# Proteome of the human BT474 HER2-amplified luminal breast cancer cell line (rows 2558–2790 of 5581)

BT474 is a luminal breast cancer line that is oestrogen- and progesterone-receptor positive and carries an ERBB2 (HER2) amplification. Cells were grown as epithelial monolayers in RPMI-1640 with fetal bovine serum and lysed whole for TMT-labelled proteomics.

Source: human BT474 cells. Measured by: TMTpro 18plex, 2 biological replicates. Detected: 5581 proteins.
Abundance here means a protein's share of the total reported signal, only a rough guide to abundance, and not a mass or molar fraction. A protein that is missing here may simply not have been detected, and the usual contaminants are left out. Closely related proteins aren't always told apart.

symbol,amount (ppm)
ATP1B3,110
RMC1,110
KDM5C,110
RCC1L,110
NSFL1C,110
PPP1R3D,110
PSIP1,110
CYP20A1,110
EEFSEC,110
DOCK5,110
GNE,110
DHX37,110
SYNJ2,110
ELF2,110
SLC35B2,110
CC2D1B,110
ZC3HC1,110
NUCKS1,110
WDR12,110
MRPL47,110
PPP6C,110
IMPA1,110
RPL27A,110
MRPS17,100
ATP2B1,100
CSNK2B,100
PAWR,100
CNBP,100
GALE,100
CAB39L,100
UBP1,100
RSF1,100
AK4,100
UBQLN1,100
DAG1,100
MTX2,100
MED14,100
SOS1,100
FDXR,100
LSG1,100
ZC3HAV1,100
MTR,100
MACC1,100
NUP62,100
LAMP2,100
ATP6V0A1,100
RAD23A,100
PTPMT1,100
EIF3G,100
MTIF3,100
TRAPPC5,100
MTMR9,100
BNIP1,100
DRAP1,100
RAI14,100
BRK1,100
CNP,100
ARMC9,100
ATP2C1,100
CD2BP2,100
TRIR,100
NDUFA13,100
PARD3,100
KYNU,100
RRM2B,100
PMM2,100
CAMSAP1,100
SNX15,100
ARHGAP29,100
POLR2G,100
ATP6AP1,100
AHCYL1,100
NCSTN,100
TMTC3,100
POLRMT,100
CCS,100
SETDB1,100
FAM241A,100
NCBP3,100
YWHAH,100
MTHFD2,100
LRRC57,100
SMARCD1,100
DPYSL2,100
ARPC3,100
CSGALNACT2,100
ZC3H13,100
BAG5,100
KIF23,100
SWAP70,100
H3C1,100
PFDN1,100
SFN,100
ELOB,100
PRRC1,100
SNRPA,100
LNPK,100
HPRT1,100
NSD2,100
KIF1A,100
CBR1,100
LZIC,100
HSPBP1,100
PDXK,100
CCDC86,100
MRPL12,100
TMX2,100
MSL3,100
HELZ,100
DUSP12,100
PHAX,100
INTS11,100
GRPEL1,100
ZCCHC3,100
PEX6,100
SETD3,100
NAXD,100
CORO1A,100
PHKA2,100
CBFB,100
FBXO4,100
KLC2,100
SPCS2,100
RAB9A,100
GATC,100
CAP2,100
MMAB,100
CHMP4A,100
TBC1D2B,100
MIOS,99
SMAP,99
MIEN1,99
GHITM,99
ZNF207,99
GTF2E2,99
MRPS9,99
SVIL,99
PBXIP1,99
MYG1,99
NDUFS7,99
VTI1B,99
SBF1,99
MRPS25,99
APP,99
MISP,99
TMEM167B,99
ZYX,98
SRPK1,98
KIF2A,98
EIF4H,98
WDR46,98
COMMD3,98
GPX1,98
RTCA,98
MICOS13,98
BUD31,98
ZNF574,98
IGF2BP2,98
LRPAP1,98
MED20,98
CDC73,98
PSMD8,97
MAPK3,97
LAMB1,97
USP19,97
RBBP5,97
EIF2B2,97
TBCA,97
PACSIN2,97
CTDP1,97
EHD2,97
DNAJC10,97
RNF14,97
NDST1,97
NUP37,97
VPS18,97
EXOSC5,97
TOR1AIP1,97
SMN1,97
NKRF,97
UTP18,97
CLU,97
MRPL17,97
ACADSB,96
RPL37A,96
DSG2,96
TMED9,96
RHOB,96
UBXN7,96
NDC80,96
ARID4B,96
PAFAH1B2,96
DPP7,96
MRPS6,96
SRGAP2,96
MRTFB,96
PDPR,96
CYRIB,96
RAPGEF6,96
MEX3D,96
SYNJ2BP,96
BUB3,96
TRAPPC3,96
GTF2F2,96
PTBP2,96
OTUB2,96
NUBP1,96
RCN2,95
ZNF800,95
FAM89B,95
STK11IP,95
ARMH3,95
NT5DC2,95
NISCH,95
RPS15,95
MAN2C1,95
WASF2,95
EXOSC3,95
COX5A,95
UNC13D,95
NFXL1,95
AP1G2,95
ADNP2,95
CERS4,95
WIPF2,94
MTM1,94
PRKCI,94
RBM12B,94
BCAS3,94
SNTB2,94
MUC1,94
DIAPH2,94
PLD3,94